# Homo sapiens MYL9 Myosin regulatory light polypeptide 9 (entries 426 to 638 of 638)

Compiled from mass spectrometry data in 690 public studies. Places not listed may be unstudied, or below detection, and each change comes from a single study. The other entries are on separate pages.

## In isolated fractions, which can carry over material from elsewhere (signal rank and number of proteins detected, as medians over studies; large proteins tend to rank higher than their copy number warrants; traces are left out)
  A549 cells, early endosomes (Homo sapiens with Influenza A virus) | rank 480 of 7400 (1 study)
  blood plasma, depleted of abundant proteins | rank 330 of 3500 (2 studies, 98 to 570)
  brain, extracellular matrix | rank 200 of 1200 (1 study)
  lung, insoluble fraction | rank 220 of 1400 (1 study)
  MRC-5 cells, membranes | rank 180 of 870 (1 study)
  aortic valve, core matrisome extract | rank 160 of 740 (1 study)
  BJ fibroblasts, protein aggregates | rank 240 of 1500 (1 study)
  BLaER1 cells, chromatin | rank 430 of 4800 (1 study)
  kidney tubulointerstitium, extracellular matrix-enriched fraction | rank 260 of 1500 (1 study)
  A549 cells, late endosomes (Homo sapiens with Influenza A virus) | rank 610 of 7200 (1 study)
  iPSC-derived astrocytes, extracellular vesicles (Homo sapiens with JC polyomavirus) | rank 450 of 3600 (1 study)
  stomach, ultrafiltrate below 10 kDa | rank 320 of 1700 (1 study)
  mesenchymal stem cells, culture medium | rank 270 of 950 (1 study)
  NCCIT cells, membranes | rank 540 of 3400 (1 study)
  hemodialysis filter membrane eluate, eluate | rank 300 of 1000 (1 study)
  trophectoderm stem cells, nanovesicles | rank 430 of 2100 (1 study)
  platelets, secretome | rank 420 of 1900 (1 study)
  stem cells from human exfoliated deciduous teeth, culture medium | rank 480 of 2100 (1 study)
  U2OS cells, chromatin | rank 630 of 3600 (2 studies, 550 to 720)
  fibroblasts, mitochondria | rank 520 of 2300 (1 study)
  engineered vascular tissue, ECM-enriched extract (guanidine) | rank 1000 of 7800 (1 study)
  lung, soluble fraction | rank 580 of 2300 (1 study)
  engineered vascular tissue, soluble extract | rank 1100 of 8100 (1 study)
  mesenchymal stromal cells, extracellular vesicles | rank 600 of 2200 (1 study)
  iPSC-derived astrocytes, extracellular vesicles | rank 780 of 3600 (1 study)
  N/TERT keratinocytes, cell surface | rank 700 of 2800 (1 study)
  myotubes, culture medium | rank 670 of 2500 (1 study)
  dental pulp stem cells, culture medium | rank 670 of 2300 (1 study)
  MDA-MB-231 cells, nucleus | rank 960 of 4600 (1 study)
  fibroblasts, cytosol | rank 1100 of 6100 (1 study)
  MDA-MB-231 cells, cytosol | rank 970 of 4200 (1 study)
  fibroblasts, cytosol (Homo sapiens with Murine respirovirus) | rank 1100 of 5900 (1 study)
  HEK293 cells, soluble fraction | rank 1000 of 4300 (1 study)
  fibroblasts, nucleus (Homo sapiens with Murine respirovirus) | rank 1500 of 6600 (1 study)
  fibroblasts, nucleus | rank 1600 of 6600 (1 study)
  IMR-90 cells, soluble fraction | rank 1800 of 7100 (1 study)

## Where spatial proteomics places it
  cytosol | U2OS cells, NCI-H1568 cells, NCI-H2009 cells, NCI-H727 cells, SGBS adipocytes, A549 cells

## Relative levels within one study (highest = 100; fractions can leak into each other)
  kidney cancer cell lines 100, thyroid cancer cells 59, urinary tract cancer cells 59, haematopoietic and lymphoid cancer cell lines 58, down to autonomic ganglia cancer cell lines 23
  HCC1569 cells 100, BT-549 cells 46, HCC1187 cells 25, HCC1954 cells 21, down to MCF7 cells 17
  BT-20 cells 100, HCC1143 cells 93, CAL-51 cells 67, HCC38 cells 48, down to MCF7 cells 24
  MDA-MB-231 cells 100, BT-549 cells 51, SUM185PE cells 32, HCC1937 cells 32, down to HCC2157 cells 25
  neural progenitor cells 100, induced pluripotent stem cells 63, cortical neurons 9
  hepatic stellate cells 100, liver sinusoidal endothelial cells 4
  foreskin fibroblasts 100, embryoid bodies 36, induced pluripotent stem cells 27
  induced pluripotent stem cells 100, RKO cells 27, HT-29 cells 11
  foreskin fibroblasts 100, embryoid bodies 75, embryonic stem cells 40
  foreskin fibroblasts 100, embryoid bodies 62, embryonic stem cells 39
  RPMI-7951 cells 100, A375 cells 5
  foreskin fibroblasts 100, embryonic stem cells 8, 2102Ep cells 7
  fibroblastic foci 100, mature scar 80, lung alveoli 30
  iPSC-derived endothelial cells 100, HUVEC 11, induced pluripotent stem cells 10
  fractions of trophectoderm stem cells: nanovesicles 100, whole 68, extracellular vesicles 38
  white adipose tissue 100, stromal vascular fraction 88, adipocytes 48
  RPE1 cells 100, U2OS cells 22, HCT116 cells 8, HEK293T cells 1
  HLF cells 100, PH5CH hepatocytes 42, HLE cells 21, SNU-387 cells 18, down to Hep3B cells 1
  cancer-associated fibroblasts culture medium 100, colorectal cancer cell lines culture medium 35, lung cancer cell lines culture medium 31, pancreatic cancer cell lines culture medium 23
  HLF cells 100, PH5CH cells 42, PH5CH-LTm cells 25, HLE cells 22, down to Hep3B cells 1
  NCI-H1975 cells culture medium 100, NCI-H23 cells culture medium 30
  GIN31 cells 100, astrocytes 63, GIN8 cells 56, GIN28 cells 23
  pancreatic stellate cells 100, PANC-1 and stellate cell co-culture 66, PANC-1 cells 16
  pancreatic stellate cells 100, PANC-1 and stellate cell co-culture 24
  KURAMOCHI cells 100, OVSAHO cells 8, A2780 cells 4, CaOV3 cells 3, down to NIH:OVCAR-3 cells 2
  gastric tumor stroma 100, gastric tumor tissue immune cells 8, gastric tumor tissue 5
  fractions of aorta: anion exchange early peak 100, anion exchange late peak 33, whole extract 20
  fractions of aorta: whole extract 100, anion exchange late peak 91, heparin cation exchange peak 20
  fractions of MDA-MB-231 cells: large extracellular vesicles 100, blebbisomes 34, motile vesicles 28, small extracellular vesicles 5

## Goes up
  term vs second trimester gestation [extracellular vesicles isolated from human amniotic fluid]: 10x (n=6)
  osteogenic induction for 14 days vs growth medium (day 0), mock control cells [human ASC/TERT1 adipose-derived mesenchymal stem cells carrying an empty vector]: 3.4x (n=3)
  osteogenic induction for 14 days vs growth medium (day 0), control shRNA cells [human ASC/TERT1 adipose-derived mesenchymal stem cells carrying a control shRNA vector]: 2.3x (n=3)
  differentiated cells vs stem cells [differentiated epithelial cells of human colon organoids grown in vitro vs stem cells of human colon organoids grown in vitro]: 1.5x (n=3)
  p62 knockdown vs control shRNA [cultured human cancer cells carrying mutant p53 R273H]: 3.6x (n=2)
  p53 and p62 double knockdown vs control shRNA [cultured human cancer cells carrying mutant p53 R273H]: 2.6x (n=2)
  embryoid bodies vs iPSCs [embryoid bodies differentiated from human hi12 iPSCs vs human hi12 induced pluripotent stem cells]: 1.3x (n=3)
  embryoid body differentiation vs undifferentiated stem cells [embryoid bodies differentiated from human H9 embryonic stem cells vs human H9 embryonic stem cells]: 1.9x (n=3)
  embryoid body differentiation vs undifferentiated stem cells [embryoid bodies differentiated from human HS980 embryonic stem cells vs human HS980 embryonic stem cells]: 1.6x (n=3)
  Barrett's esophagus vs normal esophagus [esophageal biopsies from humans]: 7.7x (n=5)
  5 µM FRB44 vs untreated [patient-derived GNS166 glioma stem cells cultured as adherent neural stem cell cultures]: 2x (n=4)
  TGFB1 (10 ng/mL, 48 h) vs untreated [human HCCLM3 hepatocellular carcinoma cells]: quantified only in TGFB1 (n=3)
  day 12 of hepatogenic differentiation vs day 0 undifferentiated [human induced pluripotent stem cells undergoing hepatogenic differentiation]: 7.7x (n=4)
  vaccinia virus infection (18 h) vs mock [human HFFF-TERT fibroblasts, cell-surface glycoprotein enrichment]: 2x (n=2)
  ionizing radiation-induced senescence vs proliferating cells [human hTERT RPE-1 retinal pigment epithelial cells]: 3x (n=4)
  induced hepatocytes vs iPSCs, both control [induced hepatocytes differentiated from human iPSCs in culture vs human induced pluripotent stem cells]: 2.2x (n=5)
  pro-fibrotic conditions (no bFGF, higher seeding density) vs control (bFGF) [decellularized extracellular matrix deposited by iPSC-derived cardiac fibroblasts]: 4.1x (n=3)
  day 60 vs day 5 of maturation, wild type [human iPSC-derived cardiomyocytes]: 2.2x (n=3)
  day 60 vs day 5 of maturation, cTnC D65A mutant [human iPSC-derived cardiomyocytes]: 9x (n=3)
  iPSC-derived endothelial cells (day 21) vs undifferentiated iPSCs [human iPSC-derived endothelial cells vs human induced pluripotent stem cells]: 7.9x (n=3)
  day 17 of differentiation vs day 0 [human induced pluripotent stem cells differentiated into keratinocytes in culture]: 2x (n=5)
  apical-out suspension culture vs Matrigel culture, both in differentiation medium for 6 days [human jejunal enteroids derived from adult stem cells]: 4.8x (n=4)
  differentiation day 4 (96 h) vs proliferating myoblasts (day -1) [immortalized human KM155C25 skeletal muscle satellite cells]: 1.6x (n=3)
  HFrEF without right ventricular dysfunction vs non-failing donor hearts [left ventricular myocardium of human hearts]: 3.2x (n=10)
  HFrEF with right ventricular dysfunction vs non-failing donor hearts [left ventricular myocardium of human hearts]: 4.9x (n=10)
  lymphocyte-rich hepatocellular carcinoma vs adjacent normal tissue [formalin-fixed paraffin-embedded liver tissue from patients with hepatocellular carcinoma]: 2.1x (n=13)
  severe alcohol-related hepatitis vs healthy liver [RIPA-soluble protein fraction of human liver tissue]: 2.4x (n=11)
  alcohol-related cirrhosis vs healthy liver [RIPA-soluble protein fraction of human liver tissue]: 1.7x (n=11)
  MALAT1 knockdown vs negative control [human LM3 hepatocellular carcinoma cells]: quantified only in MALAT1 knockdown (n=3)
  idiopathic pulmonary fibrosis vs control [lung tissue biopsies from adult patients]: 1.8x (n=11)
  TGF-β1 (10 days) vs untreated [human MCF10A cells]: 11x (n=2)
  co-culture with neural progenitor cells vs spheroids alone [human MCF-7 breast cancer cells FACS-sorted from 3D spheroids]: 1.4x (n=4)
  palbociclib (7 days) vs DMSO, in serum-containing medium [human MDA-MB-231 breast cancer cells]: 2.2x (n=2)
  palbociclib (7 days) vs DMSO, serum-free medium for the last 24 h [human MDA-MB-231 breast cancer cells]: 1.9x (n=3)
  formalin-fixed paraffin-embedded vs fresh frozen preservation [WHO grade I meningioma tumour tissue from patients]: 1.7x (n=8)
  IGF1 supplementation vs none, day 5 of differentiation [primary human myotubes differentiated in culture from skeletal muscle myoblasts in serum-free medium]: 1.9x (n=4)
  IGF1 supplementation vs none, day 7 of differentiation [primary human myotubes differentiated in culture from skeletal muscle myoblasts in serum-free medium]: 1.7x (n=4)
  IGF1 supplementation vs none, day 8 of differentiation [primary human myotubes differentiated in culture from skeletal muscle myoblasts in serum-free medium]: 1.7x (n=4)
  IGF1 supplementation vs none, day 9 of differentiation [primary human myotubes differentiated in culture from skeletal muscle myoblasts in serum-free medium]: 1.9x (n=4)
  IGF1 supplementation vs none, day 10 of differentiation [primary human myotubes differentiated in culture from skeletal muscle myoblasts in serum-free medium]: 1.8x (n=4)
  RMC-7977 (24 h) vs DMSO [human PANC-1 pancreatic cancer cells]: 1.5x (n=3)
  RMC-7977 (168 h) vs DMSO [human PANC-1 pancreatic cancer cells]: 5.8x (n=3)
  acinar cell carcinoma vs normal [formalin-fixed paraffin-embedded pancreas tissue from people]: 3.2x (n=9)
  pancreatoblastoma vs normal [formalin-fixed paraffin-embedded pancreas tissue from people]: 2.4x (n=9)
  pancreatic ductal adenocarcinoma vs normal [formalin-fixed paraffin-embedded pancreas tissue from people]: 8.5x (n=9)
  SHP099 vs DMSO [conditioned medium of human pancreatic stellate cells]: 1.9x (n=3)
  HFrEF without right ventricular dysfunction vs non-failing donor hearts [right ventricular myocardium of human hearts]: 2.7x (n=10)
  HFrEF with right ventricular dysfunction vs non-failing donor hearts [right ventricular myocardium of human hearts]: 4.2x (n=10)
  palbociclib 6 days vs 2 days [human RPE1 cells arrested in G1 with palbociclib]: 1.6x (n=3)
  leiomyosarcoma vs undifferentiated pleomorphic sarcoma [formalin-fixed paraffin-embedded soft tissue sarcoma tumours from patients]: 20x (n=10)
  hypoxia vs normoxia, both at pH 7.4 [human SW1222 colorectal cancer cells]: 1.8x (n=3)
  M2-like polarization (IL-4 + IL-13) vs M0 macrophages [PMA-differentiated human THP-1 macrophages]: 1.8x (n=3)
  H2O2 (20 min) vs untreated [chromatin fraction of human U2OS cells]: 1.7x (n=4)
  H2O2 (60 min) vs untreated [chromatin fraction of human U2OS cells]: 1.8x (n=4)
  TBXT-inhibiting DARPin D4 vs control DARPin E3_5, both with non-targeting sgRNA [human UM-Chor1 chordoma cells expressing Cas9]: 2x (n=3)
  TBXT-inhibiting DARPin D4 vs control DARPin E3_5, both with IGFBP3 knockout [human UM-Chor1 chordoma cells expressing Cas9]: 1.8x (n=3)
  reconditioning with whole blood vs decellularized [tissue-engineered human veins]: 1.4x (n=15)

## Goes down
  riboflavin-deficient vs 1 µM riboflavin medium, 144 h [human A375 melanoma cells]: 2.8x (n=5)
  influenza A virus infection (18 h) vs mock [human A549 cells]: quantified only in mock (n=3)
  adrenocortical tumour vs normal adrenal tissue [adrenal gland tissue from children]: 2x (n=32)
  Y-39983 ROCK inhibitor (1 µM, 48 h) vs vehicle control [human ARPE-19 retinal pigment epithelial cells]: 1.7x (n=3)
  SARS-CoV-2 infection vs mock [primary human brain astrocytes cultured from healthy cortical tissue]: 1.4x (n=3)
  HIV-1 and SARS-CoV-2 co-infection vs mock [primary human brain astrocytes cultured from healthy cortical tissue]: 1.9x (n=3)
  7 days storage vs immediate processing, citrate tube [large extracellular vesicles isolated from blood plasma of healthy adults]: 12x (n=3)
  colon tumour vs non-tumour mucosa [extracellular vesicles isolated from the interstitium of human colon tissue]: 11x (n=10)
  primary colorectal cancer tumour vs normal colon tissue [formalin-fixed paraffin-embedded tissue from colorectal cancer patients]: 1.6x (n=16)
  colorectal adenocarcinoma vs matched benign colonic mucosa [colorectal adenocarcinoma tissue of colorectal cancer patients vs colonic mucosa of colorectal cancer patients]: 1.5x (n=15)
  neurons vs neural progenitor cells [cortical neurons differentiated from human induced pluripotent stem cells vs neural progenitor cells differentiated from human induced pluripotent stem cells]: 8.8x (n=6)
  cortical organoids (IDMA medium) vs undifferentiated iPSCs [10-week cortical organoids differentiated from human induced pluripotent stem cells vs human induced pluripotent stem cells (UCLiOO017-A-1 line)]: quantified only in iPSC (n=3)
  14 days of differentiation (PBS) vs undifferentiated [human neural stem cells differentiated in culture for 14 days vs human neural stem cells in culture]: 3x (n=3)
  rosiglitazone vs solvent control [adipocytes differentiated in culture from stromal vascular fraction cells of human subcutaneous adipose tissue]: 2.9x (n=7)
  HSV-1 infection 36 h vs 0 h [human gingival fibroblasts cultured in vitro]: 1.8x (n=3)
  HSV-1 infection 48 h vs 0 h [human gingival fibroblasts cultured in vitro]: 1.7x (n=3)
  HSV-1 infection 72 h vs 0 h [human gingival fibroblasts cultured in vitro]: 2x (n=3)
  PRMT6 knockout vs none, both in JMJD5 knockout cells [human HepG2 cells]: 1.5x (n=3)
  HCMV infection (48 h) vs mock, in wild-type cells [human HFF-1 foreskin fibroblasts]: 2.8x (n=4)
  HCMV infection (72 h) vs mock, in wild-type cells [human HFF-1 foreskin fibroblasts]: 4.2x (n=4)
  HCMV infection (48 h) vs mock, in ZAP knockout cells [human HFF-1 foreskin fibroblasts]: 1.7x (n=4)
  HCMV infection (72 h) vs mock, in ZAP knockout cells [human HFF-1 foreskin fibroblasts]: 3.1x (n=4)
  Ngn2-induced neurons (18 days) vs hiPSCs [human hiPSC-derived Ngn2-induced neurons vs human hiPSCs]: 15x (n=2)
  day 8 vs day 0 of neuronal differentiation [H9 human embryonic stem cells differentiating into induced neurons by NGN2 induction]: 1.3x (n=2)
  day 10 vs day 0 of neuronal differentiation [H9 human embryonic stem cells differentiating into induced neurons by NGN2 induction]: 1.6x (n=2)
  day 14 of neuronal induction vs undifferentiated iPSCs [human iPSC-derived cells carrying doxycycline-inducible NGN2, cultured feeder-free]: 2x (n=3)
  iPSC 201B7 vs parental dermal fibroblasts [human induced pluripotent stem cells 201B7 vs human dermal fibroblasts HDF1388 in culture]: 2.3x (n=3)
  aneurysm tissue without thrombus vs control aorta [infrarenal abdominal aorta tissue from human adults]: 4.5x (n=5)
  day 4 of differentiation vs day 0 iPSCs [human Ff-I01 iPSCs differentiated into hepatocyte-like cells in 2D culture]: 2x (n=2)
  day 7 of differentiation vs day 0 iPSCs [human Ff-I01 iPSCs differentiated into hepatocyte-like cells in 2D culture]: 2.2x (n=3)
  day 9 of differentiation vs day 0 iPSCs [human Ff-I01 iPSCs differentiated into hepatocyte-like cells in 2D culture]: 2x (n=3)
  day 17 of differentiation vs day 0 iPSCs [human Ff-I01 iPSCs differentiated into hepatocyte-like cells in 2D culture]: 1.9x (n=2)
  day 21 of differentiation vs day 0 iPSCs [human Ff-I01 iPSCs differentiated into hepatocyte-like cells in 2D culture]: 1.8x (n=3)
  100 nM CG-428 (2 h) vs DMSO [human KM-12 colorectal cancer cells]: 1.8x (n=3)
  100 nM CG-428 (6 h) vs DMSO [human KM-12 colorectal cancer cells]: 2.2x (n=3)
  hepatocellular carcinoma vs intrahepatic cholangiocarcinoma on normal liver [fresh-frozen tumour tissue from patients with liver or bile duct cancers]: 2.3x (n=6)
  liver metastasis vs normal adjacent colon mucosa [liver tissue of patients with metastatic colorectal cancer vs colon tissue of patients with metastatic colorectal cancer]: 5.4x (n=4)
  lung adenocarcinoma vs matched adjacent normal lung [surgically resected lung tissue from lung adenocarcinoma patients]: 3.3x (n=22)
  JPH203 vs untreated [human MIA PaCa-2 pancreatic cancer cells]: 1.5x (n=3)
  day 10 vs day 1 of differentiation, without IGF1 [primary human myotubes differentiated in culture from skeletal muscle myoblasts in serum-free medium]: 1.5x (n=4)
  day 21 neural stem cells vs day 0 iPSCs [3D neural stem cell spheroids derived from human SBAD2 iPSCs by neural induction vs human SBAD2 induced pluripotent stem cells]: quantified only in hiPSC D0 (n=5)
  day 59 duct-like organoids vs day 13 pancreatic progenitors [pancreatic cells differentiated in vitro from human embryonic stem cell line HUES8]: 3.2x (n=3)
  10 µM TCBPA vs DMSO (8 days) [in vitro differentiated human SGBS adipocytes]: 1.5x (n=4)
  differentiation for 10 days vs undifferentiated, wild type [human SH-SY5Y neuroblastoma cells]: 3.9x (n=3)
  2 days after wounding vs 1 day after wounding [full-thickness skin biopsies from leg wounds of healthy older adults]: 1.6x (n=14)
  7 days after wounding vs 1 day after wounding [full-thickness skin biopsies from leg wounds of healthy older adults]: 1.8x (n=14)
  BAP1 overexpression vs control [trophoblast organoids derived from human trophoblast stem cells]: 2.7x (n=3)
  CPSF6 knockdown vs non-silencing control, both at 37 °C [human U-2 OS osteosarcoma cells]: 2.1x (n=4)
  CPSF6 knockdown vs non-silencing control, both at 39 °C [human U-2 OS osteosarcoma cells]: 3.1x (n=4)
  miR-141 overexpression vs scrambled control [human WPMY-1 prostate stromal cells]: 2.2x (n=3)

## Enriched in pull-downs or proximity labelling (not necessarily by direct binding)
  anti-AAK1 IP from wild-type vs AAK1 knockout cells [anti-AAK1 immunoprecipitates from human hTERT RPE1 cells]: 6.6x (n=4)
  MFN2 pull-down vs IgG control pull-down, in wild-type cells [anti-MFN2 immunoprecipitations from human MShef11 embryonic stem cells vs anti-IgG control immunoprecipitations from human MShef11 embryonic stem cells]: 5x (n=3)

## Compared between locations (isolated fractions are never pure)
  embryonal carcinoma cells vs foreskin fibroblasts [Homo sapiens]: 13x lower (n=3)
  primary adipocytes vs stromal vascular fraction [Homo sapiens]: 1.8x lower (n=7)
  anion exchange early peak vs protein extract [guanidine-HCl extracts of thoracic aortic aneurysm tissue from patients]: 4.4x higher (n=3)
  anion exchange late peak vs early peak [guanidine-HCl extracts of thoracic aortic aneurysm tissue from patients]: 2.7x lower (n=3)
  heparin cation exchange peak vs protein extract [guanidine-HCl extracts of thoracic aortic aneurysm tissue from patients]: 6.4x lower (n=4)
  CAF secretome vs colorectal cancer cell secretome [Homo sapiens culture medium]: 3.2x higher (n=9)
  cancer-associated fibroblasts vs cancer cell lines [Homo sapiens]: 46x higher (n=3)
  artery vs adjacent parenchyma, non-demented control [Homo sapiens]: quantified only in Control artery (n=4)
  isolated cerebral vessels vs bulk cortical tissue [cortical brain tissue of healthy adult humans]: 8.8x higher (n=4)
  exomeres vs extracellular vesicle pellet, 3D culture [conditioned medium of human DiFi colorectal cancer cells]: quantified only in EV pellet 3D (n=3)
  supermeres vs extracellular vesicle pellet, 3D culture [conditioned medium of human DiFi colorectal cancer cells]: quantified only in EV pellet 3D (n=3)
  embryonic stem cells vs foreskin fibroblasts [Homo sapiens]: 12x lower (n=3)
  FOXJ1-positive vs FOXJ1-negative epithelium [laser-microdissected epithelial cells from human fallopian tube lesions and high-grade serous carcinoma]: 1.6x lower (n=25)
  fibroblastic focus vs adjacent alveoli [Homo sapiens]: 3.3x higher (n=6)
  fibroblastic foci vs IPF alveoli [laser-capture microdissected formalin-fixed lung tissue from humans]: 4.9x higher (n=12)
  fibroblasts vs iPSCs [Homo sapiens]: 3.8x higher (n=3)
  foreskin fibroblasts vs H9 embryonic stem cells [Homo sapiens]: 2.5x higher (n=3)
  foreskin fibroblasts vs HS980 embryonic stem cells [Homo sapiens]: 2.5x higher (n=3)
  nuclear vs cytoplasmic fraction, mock-infected [Homo sapiens foreskin fibroblasts]: 6.5x higher (n=3)
  tumor cell regions vs cancer-associated fibroblast regions [Homo sapiens]: 11x lower (n=3)
  immortalized HCMEC/D3 cells vs primary HBMVEC [Homo sapiens]: 2.4x higher (n=3)
  HCT116 vs HCT15 cells, both with BSA vehicle [Homo sapiens]: 1.7x higher (n=6)
  hepatic stellate cells vs hepatocytes [Homo sapiens]: quantified only in Stellate cells (n=3)
  HepG2 cells vs PH5CH hepatocytes [Homo sapiens]: 17x lower (n=3)
  HT-29 cells vs iPSCs [Homo sapiens]: 8.4x lower (n=3)
  KURAMOCHI vs OVSAHO cells [Homo sapiens]: 13x higher (n=6)
  KURAMOCHI vs NIHOVCAR3 cells [Homo sapiens]: 30x higher (n=6)
  KURAMOCHI vs CAOV3 cells [Homo sapiens]: 34x higher (n=6)
  blood vessels vs alveoli [laser-microdissected formalin-fixed paraffin-embedded lung sections from people with idiopathic pulmonary fibrosis]: 7.6x higher (n=3)
  MoVes vs small EVs [extracellular vesicles from human MDA-MB-231 breast cancer cells]: 5.7x higher (n=3)
  stroma vs tumor epithelium [Homo sapiens]: 13x higher (n=15)
  RKO cells vs iPSCs [Homo sapiens]: 3.7x lower (n=3)
  tumor cell compartment vs stroma compartment, primary tumor [Homo sapiens]: 32x lower (n=12)
  fibroblast-like synoviocytes vs mesenchymal stromal cells [Homo sapiens]: 3.7x lower (n=5)
  extracellular vesicles vs whole cell lysate [Homo sapiens trophectoderm stem cells]: 1.7x lower (n=6)

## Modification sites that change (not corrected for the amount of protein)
  T19 phosphorylation (P24844): 10% serum (10 min) vs untreated [human BT-474 cells]: 1.5x lower (n=4)
  T19 phosphorylation (P24844): 10% serum (10 min) vs untreated [human HaCaT cells]: 2.4x higher (n=4)
  T19 phosphorylation (P24844): 10% serum (10 min) vs untreated [human ML-1 cells]: 1.7x higher (n=4)